Effect of atovaquone on metabolites of Plasmodium falciparum 3D7 infected red blood cells

Magnetically enriched red blood cells infected with trophozoite-stage P. falciparum 3D7 were exposed for 2.5 hours to ten times the IC50 of atovaquone and compared with untreated cells. Atovaquone inhibits the mitochondrial cytochrome bc1 complex. In blood-stage parasites this mainly stops the regeneration of ubiquinone needed by dihydroorotate dehydrogenase, an essential step in de novo pyrimidine synthesis.

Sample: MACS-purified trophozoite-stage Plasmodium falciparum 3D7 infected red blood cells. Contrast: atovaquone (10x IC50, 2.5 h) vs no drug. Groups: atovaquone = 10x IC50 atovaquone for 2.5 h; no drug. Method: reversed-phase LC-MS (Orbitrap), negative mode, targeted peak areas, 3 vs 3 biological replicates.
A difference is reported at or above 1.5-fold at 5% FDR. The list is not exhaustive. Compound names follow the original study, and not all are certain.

Of 150 compounds compared, 7 were higher and 6 lower in “atovaquone” than in “no drug”.

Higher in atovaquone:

| name | fold | same direction in |
| --- | --- | --- |
| Dihydroorotic acid | 35× | 3/3 |
| N-Carbamoylaspartic acid | 28× | 3/3 |
| dUMP | 4.5× | 3/3 |
| myo-Inositol | 3.2× | 3/3 |
| Malic acid | 1.6× | 3/3 |
| Maleic acid | 1.6× | 3/3 |
| Arginine | 1.5× | 3/3 |

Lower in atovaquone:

| metabolite | fold | same direction in |
| --- | --- | --- |
| UTP | 2.2× | 3/3 |
| PRPP | 2.1× | 3/3 |
| dTTP | 1.9× | 3/3 |
| UDP | 1.8× | 3/3 |
| Aspartic acid | 1.6× | 3/3 |
| dTDP | 1.5× | 3/3 |

Dihydroorotate (35-fold) and N-carbamoyl-aspartate (28-fold) accumulate, and both sit upstream of dihydroorotate dehydrogenase. The pyrimidine nucleotides UTP, UDP, dTTP and dTDP are lower, as is PRPP, although dUMP rises 4.5-fold. The build-up upstream of dihydroorotate dehydrogenase and the fall in UTP, UDP, dTTP and dTDP are the expected signature of blocked pyrimidine synthesis.